Title: Insoluble proteome of control anchor-away yeast after 30 min at 42 °C versus 25 °C

Control yeast of an anchor-away strain, not given rapamycin and so with intact Hsf1, were heated to 42 °C for 30 min or kept at 25 °C. The protein that pelleted on ultracentrifugation of the lysate was measured. Changes in this fraction combine newly induced proteins with proteins that become insoluble on heating.

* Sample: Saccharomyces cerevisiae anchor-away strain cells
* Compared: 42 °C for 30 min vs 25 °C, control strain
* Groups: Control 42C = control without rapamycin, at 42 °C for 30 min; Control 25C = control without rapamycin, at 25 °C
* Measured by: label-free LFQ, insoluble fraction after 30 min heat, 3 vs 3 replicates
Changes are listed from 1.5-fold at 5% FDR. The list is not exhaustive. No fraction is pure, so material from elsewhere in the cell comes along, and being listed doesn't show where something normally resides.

Of 3094 proteins compared, 192 were higher and 30 lower in “Control 42C” than in “Control 25C”.

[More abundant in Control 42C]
* CTT1 – Catalase T  150x, 3/3 agree, q=6e-08
* ALD3 – Aldehyde dehydrogenase [NAD(P)+] 2  110x, 3/3 agree, q=0.0002
* HSP30 – 30 kDa heat shock protein  71x, 3/3 agree, q=4e-08
* SSA4 – Heat shock protein SSA4  56x, 3/3 agree, q=6e-08
* HSP42 – Heat shock protein 42  35x, 3/3 agree, q=4e-06
* RTC3 – Restriction of telomere capping protein 3  22x, 3/3 agree, q=0.0001
* NGL2 – RNA exonuclease NGL2  14x, 3/3 agree, q=0.0001
* TPO4 – Polyamine transporter 4  12x, 3/3 agree, q=0.0004
* UBA4 – Adenylyltransferase and sulfurtransferase UBA4  12x, 3/3 agree, q=0.004
* PGM2 – Phosphoglucomutase 2  11x, 3/3 agree, q=6e-08
* CMK2 – Calcium/calmodulin-dependent protein kinase II  11x, 3/3 agree, q=0.0001
* TSR4 – 20S rRNA accumulation protein 4  9.9x, 3/3 agree, q=0.003
* CAR2 – Ornithine aminotransferase  9.7x, 3/3 agree, q=0.008
* TFS1 – Carboxypeptidase Y inhibitor  9.6x, 3/3 agree, q=0.002
* YNL108C – Uncharacterized protein YNL108C  9.1x, 3/3 agree, q=0.001
* HSP78 – Heat shock protein 78, mitochondrial  8.7x, 3/3 agree, q=7e-08
* SOL4 – 6-phosphogluconolactonase 4  8.3x, 3/3 agree, q=0.007
* GRE3 – NADPH-dependent aldose reductase GRE3  8.2x, 3/3 agree, q=8e-07
* DCS2 – Inactive diphosphatase DCS2  8x, 3/3 agree, q=0.0001
* PFS2 – Polyadenylation factor subunit 2  7.6x, 2/2 agree, q=3e-05
* RTS3 – Protein phosphatase type 2A regulatory subunit RTS3  7.2x, 3/3 agree, q=0.0003
* RGI1 – Respiratory growth induced protein 1  7x, 3/3 agree, q=0.002
* YJR085C – TMEM14 protein homolog YJR085C  6.8x, 3/3 agree, q=0.003
* HSP104 – Heat shock protein 104  6.6x, 3/3 agree, q=7e-08
* GLO1 – Glyoxalase I  6.2x, 3/3 agree, q=0.002
* HSP26 – Heat shock protein 26  6.1x, 3/3 agree, q=7e-08
* GLC3 – 1,4-alpha-glucan-branching enzyme  6.1x, 3/3 agree, q=0.0002
* EMI2 – Putative glucokinase-2  5.9x, 3/3 agree, q=0.006
* GGA1 – ADP-ribosylation factor-binding protein GGA1  5.6x, 3/3 agree, q=0.001
* GPH1 – Glycogen phosphorylase  5.6x, 3/3 agree, q=0.003
* YGR250C – Uncharacterized RNA-binding protein YGR250C  5.4x, 3/3 agree, q=4e-05
* HSP82 – ATP-dependent molecular chaperone HSP82  5.3x, 3/3 agree, q=3e-05
* GRX5 – Monothiol glutaredoxin-5, mitochondrial  4.9x, 3/3 agree, q=0.0002
* DAS2 – Putative uridine kinase DAS2  4.8x, 3/3 agree, q=0.002
* YOR131C – Uncharacterized hydrolase YOR131C  4.8x, 3/3 agree, q=0.0007
* NTH1 – Cytosolic neutral trehalase  4.6x, 3/3 agree, q=5e-05
* DIA1 – Protein DIA1  4.6x, 3/3 agree, q=0.0005
* SSE2 – Heat shock protein homolog SSE2  4.6x, 3/3 agree, q=0.001
* URA3 – Orotidine 5'-phosphate decarboxylase  4.5x, 3/3 agree, q=6e-05
* AIM17 – Probable oxidoreductase AIM17  4.4x, 3/3 agree, q=2e-05
* PPM2 – tRNA wybutosine-synthesizing protein 4  4.4x, 3/3 agree, q=0.002
* UTR4 – Enolase-phosphatase E1  4.2x, 3/3 agree, q=0.001
* EPL1 – Enhancer of polycomb-like protein 1  4.1x, 3/3 agree, q=0.02
* BDH1 – (R,R)-butanediol dehydrogenase  3.8x, 3/3 agree, q=0.0005
* RKM1 – Ribosomal lysine N-methyltransferase 1  3.8x, 3/3 agree, q=0.04
* OLA1 – Obg-like ATPase 1  3.7x, 3/3 agree, q=5e-06
* LIA1 – Deoxyhypusine hydroxylase  3.7x, 3/3 agree, q=2e-05
* FAP7 – Adenylate kinase isoenzyme 6 homolog FAP7  3.7x, 3/3 agree, q=0.006
* HOS2 – Probable histone deacetylase HOS2  3.7x, 2/2 agree, q=0.03
* YDR391C – Uncharacterized protein YDR391C  3.7x, 3/3 agree, q=0.007
* IAH1 – Isoamyl acetate-hydrolyzing esterase  3.7x, 3/3 agree, q=0.01
* CAR1 – Arginase  3.6x, 3/3 agree, q=0.01
* OTU1 – Ubiquitin thioesterase OTU1  3.6x, 3/3 agree, q=0.02
* YKL033W-A – Probable pseudouridine-5'-phosphatase YKL033W-A  3.5x, 3/3 agree, q=0.0002
* GSH1 – Glutamate--cysteine ligase  3.5x, 3/3 agree, q=0.007
* GOR1 – Glyoxylate reductase 1  3.4x, 3/3 agree, q=0.002
* MCM7 – DNA replication licensing factor MCM7  3.4x, 3/3 agree, q=0.002
* PIN3 – [PSI+] inducibility protein 3  3.4x, 3/3 agree, q=0.0007
* RKM3 – Ribosomal lysine N-methyltransferase 3  3.3x, 3/3 agree, q=0.02
* MRC1 – Mediator of replication checkpoint protein 1  3.3x, 3/3 agree, q=0.02
* RMT2 – Protein arginine N-methyltransferase 2  3.3x, 3/3 agree, q=0.0001
* GCY1 – Glycerol 2-dehydrogenase (NADP(+))  3.2x, 3/3 agree, q=0.003
* UGA1 – 4-aminobutyrate aminotransferase  3.2x, 3/3 agree, q=0.006
* CKI1 – Choline kinase  3.1x, 3/3 agree, q=0.001
* PNC1 – Nicotinamidase  3.1x, 3/3 agree, q=3e-05
* HXK1 – Hexokinase-1  3.1x, 3/3 agree, q=0.0001
* SKT5 – Chitin synthase regulator SKT5  3.1x, 3/3 agree, q=0.04
* BCP1 – Protein BCP1  3.1x, 3/3 agree, q=0.001
* CYM1 – Presequence protease, mitochondrial  3x, 3/3 agree, q=0.0004
* UTH1 – Probable secreted beta-glucosidase UTH1  3x, 3/3 agree, q=0.007
* SQS1 – Protein SQS1  2.9x, 3/3 agree, q=0.03
* MRP8 – Uncharacterized protein MRP8  2.9x, 3/3 agree, q=0.0008
* YNL208W – Uncharacterized protein YNL208W  2.9x, 3/3 agree, q=0.0003
* YDL124W – NADPH-dependent alpha-keto amide reductase  2.9x, 3/3 agree, q=4e-05
* BRO1 – Vacuolar-sorting protein BRO1  2.9x, 3/3 agree, q=0.0005
* CIT2 – Citrate synthase, peroxisomal  2.8x, 3/3 agree, q=0.0001
* SSA3 – Heat shock protein SSA3  2.8x, 3/3 agree, q=0.02
* STE23 – A-factor-processing enzyme  2.8x, 3/3 agree, q=0.0007
* GDE1 – Glycerophosphocholine phosphodiesterase GDE1  2.8x, 3/3 agree, q=0.01
* TAH11 – Cell division cycle protein CDT1  2.8x, 3/3 agree, q=0.001
* FES1 – Hsp70 nucleotide exchange factor FES1  2.7x, 3/3 agree, q=0.002
* TPS1 – Alpha,alpha-trehalose-phosphate synthase [UDP-forming] 56 kDa subunit  2.7x, 3/3 agree, q=0.0001
* YNL194C – Uncharacterized plasma membrane protein YNL194C  2.7x, 3/3 agree, q=0.01
* MAS1 – Mitochondrial-processing peptidase subunit beta  2.7x, 3/3 agree, q=0.002
* CDC34 – Ubiquitin-conjugating enzyme E2-34 kDa  2.6x, 3/3 agree, q=0.005
* DCS1 – m7GpppX diphosphatase  2.6x, 3/3 agree, q=0.002
* MCM3 – DNA replication licensing factor MCM3  2.6x, 3/3 agree, q=0.008
* NFU1 – NifU-like protein, mitochondrial  2.6x, 3/3 agree, q=0.006
* PSK2 – Serine/threonine-protein kinase PSK2  2.5x, 3/3 agree, q=0.03
* APA1 – Protein APA1  2.5x, 3/3 agree, q=6e-05
* SSA1 – Heat shock protein SSA1  2.5x, 3/3 agree, q=0.0002
* TPS2 – Trehalose-phosphatase  2.5x, 3/3 agree, q=0.0002
* SQT1 – Ribosome assembly protein SQT1  2.5x, 3/3 agree, q=0.003
* RPP1A – Large ribosomal subunit protein P1A  2.5x, 3/3 agree, q=0.008
* YOR385W – Uncharacterized protein YOR385W  2.5x, 3/3 agree, q=0.02
* MCM5 – Minichromosome maintenance protein 5  2.4x, 3/3 agree, q=0.007
* GPB1 – Guanine nucleotide-binding protein subunit beta 1  2.4x, 3/3 agree, q=0.03
* ERG8 – Phosphomevalonate kinase  2.4x, 3/3 agree, q=0.03
* YCR051W – Ankyrin repeat-containing protein YCR051W  2.4x, 3/3 agree, q=0.005
* MCM6 – DNA replication licensing factor MCM6  2.4x, 3/3 agree, q=0.01
* ARI1 – NADPH-dependent aldehyde reductase ARI1  2.4x, 3/3 agree, q=0.0009
* PAA1 – Polyamine N-acetyltransferase 1  2.4x, 3/3 agree, q=0.0008
* GLK1 – Glucokinase-1  2.4x, 3/3 agree, q=0.003
* STE5 – Protein STE5  2.4x, 3/3 agree, q=0.01
* ADI1 – Acireductone dioxygenase  2.3x, 3/3 agree, q=0.004
* CCA1 – CCA tRNA nucleotidyltransferase, mitochondrial  2.3x, 3/3 agree, q=0.005
* SCW4 – Probable family 17 glucosidase SCW4  2.3x, 3/3 agree, q=0.0006
* TPO1 – Polyamine transporter 1  2.3x, 3/3 agree, q=0.04
* HXT7/HXT6 – High-affinity hexose transporter HXT7  2.3x, 3/3 agree, q=0.003
* PRB1 – Cerevisin  2.3x, 3/3 agree, q=0.0008
* IDI1 – Isopentenyl-diphosphate delta-isomerase  2.3x, 3/3 agree, q=0.003
* VID27 – Vacuolar import and degradation protein 27  2.3x, 3/3 agree, q=0.05
* REP1 – Partitioning protein REP1  2.3x, 3/3 agree, q=0.005
* TRM12 – tRNA wybutosine-synthesizing protein 2  2.3x, 3/3 agree, q=0.02
* MRPS28 – Small ribosomal subunit protein uS15m  2.3x, 3/3 agree, q=0.05
* UBP15 – Ubiquitin carboxyl-terminal hydrolase 15  2.2x, 3/3 agree, q=0.009
* ENO1 – Enolase 1  2.2x, 3/3 agree, q=0.0005
* FSH3 – Family of serine hydrolases 3  2.2x, 3/3 agree, q=0.005
* WHI3 – Protein WHI3  2.2x, 3/3 agree, q=0.008
* COG2 – Conserved oligomeric Golgi complex subunit 2  2.2x, 3/3 agree, q=0.01
* UGP1 – UTP--glucose-1-phosphate uridylyltransferase  2.2x, 3/3 agree, q=0.0001
* WHI4 – Protein WHI4  2.1x, 3/3 agree, q=0.008
* STI1 – Heat shock protein STI1  2.1x, 3/3 agree, q=0.0002
* ALT1 – Alanine aminotransferase, mitochondrial  2.1x, 3/3 agree, q=0.002
* SIS1 – Protein SIS1  2.1x, 3/3 agree, q=0.0002
* SLS1 – Sigma-like sequence protein 1, mitochondrial  2.1x, 3/3 agree, q=0.04
* MPD1 – Protein disulfide-isomerase MPD1  2x, 3/3 agree, q=0.03
* SHS1 – Seventh homolog of septin 1  2x, 3/3 agree, q=0.001
* TUM1 – Thiosulfate sulfurtransferase TUM1  2x, 3/3 agree, q=0.02
* ETT1 – Enhancer of translation termination 1  2x, 3/3 agree, q=0.01
* SEC3 – Exocyst complex component SEC3  2x, 3/3 agree, q=0.01
* TRL1 – tRNA ligase  2x, 3/3 agree, q=0.02
* ARO10 – Transaminated amino acid decarboxylase  2x, 3/3 agree, q=0.0004
* BIM1 – Protein BIM1  2x, 3/3 agree, q=0.03
* CHA1 – Catabolic L-serine/threonine dehydratase  2x, 3/3 agree, q=0.003
* SIP5 – Protein SIP5  2x, 3/3 agree, q=0.01
* SMT3 – Ubiquitin-like protein SMT3  2x, 3/3 agree, q=0.006
* YMR295C – Uncharacterized protein YMR295C  2x, 3/3 agree, q=0.003
* CEG1 – mRNA-capping enzyme subunit alpha  1.9x, 3/3 agree, q=0.04
* MTR10 – mRNA transport regulator MTR10  1.9x, 3/3 agree, q=0.03
* SCH9 – Serine/threonine-protein kinase SCH9  1.9x, 3/3 agree, q=0.008
* EMW1 – Essential for maintenance of the cell wall protein 1  1.9x, 3/3 agree, q=0.002
* GLR1 – Glutathione reductase  1.9x, 3/3 agree, q=0.02
* PBY1 – Probable tubulin--tyrosine ligase PBY1  1.9x, 3/3 agree, q=0.02
* TSL1 – Trehalose synthase complex regulatory subunit TSL1  1.9x, 3/3 agree, q=0.04
* MAE1 – NAD-dependent malic enzyme, mitochondrial  1.9x, 3/3 agree, q=0.0008
* HXT4 – Low-affinity glucose transporter HXT4  1.9x, 3/3 agree, q=0.03
* SEC14 – SEC14 cytosolic factor  1.8x, 3/3 agree, q=0.001
* MCA1 – Metacaspase-1  1.8x, 3/3 agree, q=0.05
* YGL039W – Putative uncharacterized oxidoreductase YGL039W  1.8x, 3/3 agree, q=0.02
* HCH1 – Hsp90 co-chaperone HCH1  1.8x, 3/3 agree, q=0.003
* RPL9B – Large ribosomal subunit protein uL6B  1.8x, 3/3 agree, q=0.02
* ACL4 – Assembly chaperone of RPL4  1.8x, 3/3 agree, q=0.01
* MRN1 – RNA-binding protein MRN1  1.8x, 3/3 agree, q=0.004
* BOI2 – BEM1-interacting protein 2  1.7x, 3/3 agree, q=0.04
* ZPR1 – Zinc finger chaperone ZPR1  1.7x, 3/3 agree, q=0.008
* TAE1 – Alpha N-terminal protein methyltransferase 1  1.7x, 3/3 agree, q=0.03
* MLP1 – Protein MLP1  1.7x, 3/3 agree, q=0.02
* EFM5 – Protein-lysine N-methyltransferase EFM5  1.7x, 3/3 agree, q=0.01
* FRD1 – Fumarate reductase 1  1.7x, 3/3 agree, q=0.02
* TCA17 – TRAPP-associated protein TCA17  1.7x, 3/3 agree, q=0.04
* CDC28 – Cyclin-dependent kinase 1  1.7x, 3/3 agree, q=0.005
* ARA1 – D-arabinose dehydrogenase [NAD(P)+] heavy chain  1.7x, 3/3 agree, q=0.006
* SLT2 – Mitogen-activated protein kinase SLT2/MPK1  1.7x, 3/3 agree, q=0.02
* IDH2 – Isocitrate dehydrogenase [NAD] subunit 2, mitochondrial  1.6x, 3/3 agree, q=0.004
* ALD4 – Potassium-activated aldehyde dehydrogenase, mitochondrial  1.6x, 3/3 agree, q=0.009
* PUP2 – Proteasome subunit alpha type-5  1.6x, 3/3 agree, q=0.003
* MDJ1 – DnaJ homolog 1, mitochondrial  1.6x, 3/3 agree, q=0.01
* MNN4 – Mannosyltransferase regulator 4  1.6x, 3/3 agree, q=0.04
* RVS161 – Reduced viability upon starvation protein 161  1.6x, 3/3 agree, q=0.008
* RBG2 – Ribosome-interacting GTPase 2  1.6x, 3/3 agree, q=0.007
* GRX1 – Glutaredoxin-1  1.6x, 3/3 agree, q=0.04
* HXT2 – High-affinity glucose transporter HXT2  1.6x, 3/3 agree, q=0.005
* MCX1 – ATP-dependent clpX-like chaperone, mitochondrial  1.6x, 3/3 agree, q=0.02
* TPA1 – Prolyl 3,4-dihydroxylase TPA1  1.6x, 3/3 agree, q=0.008
* DCP1 – mRNA-decapping enzyme subunit 1  1.6x, 3/3 agree, q=0.04
* RPC34 – DNA-directed RNA polymerase III subunit RPC6  1.6x, 3/3 agree, q=0.05
* LSG1 – Large subunit GTPase 1  1.6x, 3/3 agree, q=0.005
* HAM1 – Inosine triphosphate pyrophosphatase  1.6x, 3/3 agree, q=0.04
* PIL1 – Sphingolipid long chain base-responsive protein PIL1  1.5x, 3/3 agree, q=0.003
* SSD1 – Protein SSD1  1.5x, 3/3 agree, q=0.007
* ARO1 – Pentafunctional AROM polypeptide  1.5x, 3/3 agree, q=0.003
* ARO4 – Phospho-2-dehydro-3-deoxyheptonate aldolase, tyrosine-inhibited  1.5x, 3/3 agree, q=0.02
* PUP1 – Proteasome subunit beta type-2  1.5x, 3/3 agree, q=0.02

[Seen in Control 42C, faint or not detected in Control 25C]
* TMA10 – Translation machinery-associated protein 10  3/3 replicates
* FMP48 – Probable serine/threonine-protein kinase FMP48  3/3 replicates
* YMR196W – Uncharacterized protein YMR196W  3/3 replicates
* CIN5 – AP-1-like transcription factor YAP4  3/3 replicates
* JNM1 – Nuclear migration protein JNM1  3/3 replicates
* MOD5 – tRNA dimethylallyltransferase  3/3 replicates
* VPS3 – Vacuolar protein sorting-associated protein 3  3/3 replicates
* SAT4 – Serine/threonine-protein kinase HAL4/SAT4  3/3 replicates

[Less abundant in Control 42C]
* GDB1 – Glycogen debranching enzyme  5.1x, 3/3 agree, q=7e-05
* DIC1 – Mitochondrial dicarboxylate transporter  3.3x, 2/2 agree, q=0.02
* NOP19 – Nucleolar protein 19  2.9x, 3/3 agree, q=0.04
* SWI4 – Regulatory protein SWI4  2.8x, 3/3 agree, q=0.03
* CPP1 – Lipid-anchored plasma membrane protein CPP1  2.5x, 3/3 agree, q=0.01
* SOL3 – 6-phosphogluconolactonase 3  2.3x, 3/3 agree, q=0.02
* QCR6 – Cytochrome b-c1 complex subunit 6, mitochondrial  2.2x, 3/3 agree, q=0.01
* PEX13 – Peroxisomal membrane protein PEX13  2x, 3/3 agree, q=0.03
* SOD1 – Superoxide dismutase [Cu-Zn]  1.9x, 3/3 agree, q=0.03
* DUT1 – Deoxyuridine 5'-triphosphate nucleotidohydrolase  1.8x, 3/3 agree, q=0.04
* YGL140C – Uncharacterized membrane protein YGL140C  1.8x, 3/3 agree, q=0.02
* ATP20 – ATP synthase subunit g, mitochondrial  1.8x, 3/3 agree, q=0.007
* UBP10 – Ubiquitin carboxyl-terminal hydrolase 10  1.7x, 3/3 agree, q=0.04
* RTT102 – Regulator of Ty1 transposition protein 102  1.7x, 3/3 agree, q=0.04
* FCY2 – Purine-cytosine permease FCY2  1.7x, 3/3 agree, q=0.05
* RRP15 – Ribosomal RNA-processing protein 15  1.7x, 3/3 agree, q=0.03
* ADK1 – Adenylate kinase  1.7x, 3/3 agree, q=0.007
* VMA10 – V-type proton ATPase subunit G  1.6x, 3/3 agree, q=0.02
* PAM17 – Presequence translocated-associated motor subunit PAM17, mitochondrial  1.6x, 3/3 agree, q=0.02
* CYC1 – Cytochrome c isoform 1  1.6x, 3/3 agree, q=0.002
* RPL39 – Large ribosomal subunit protein eL39  1.6x, 3/3 agree, q=0.01
* OST3 – Dolichyl-diphosphooligosaccharide--protein glycosyltransferase subunit 3  1.6x, 3/3 agree, q=0.01
* NSA1 – Ribosome biogenesis protein NSA1  1.5x, 3/3 agree, q=0.007
* TMA46 – Translation machinery-associated protein 46  1.5x, 3/3 agree, q=0.005
* RPF2 – Ribosome biogenesis protein RPF2  1.5x, 3/3 agree, q=0.01
* RPF1 – Ribosome production factor 1  1.5x, 3/3 agree, q=0.01
* BUD20 – Bud site selection protein 20  1.5x, 3/3 agree, q=0.01
* GSP1 – GTP-binding nuclear protein GSP1/CNR1  1.5x, 3/3 agree, q=0.01
* IMD4 – Inosine-5'-monophosphate dehydrogenase 4  1.5x, 3/3 agree, q=0.02
* HTB2/HTB1 – Histone H2B.2  1.5x, 3/3 agree, q=0.003

Stress-induced proteins rise most, including catalase CTT1, ALD3, HSP30, the inducible Hsp70 SSA4, and the aggregate-binding chaperones HSP42, HSP26 and HSP104. Small heat shock proteins and HSP104 bind heat-denatured proteins, which helps explain their enrichment in the pellet.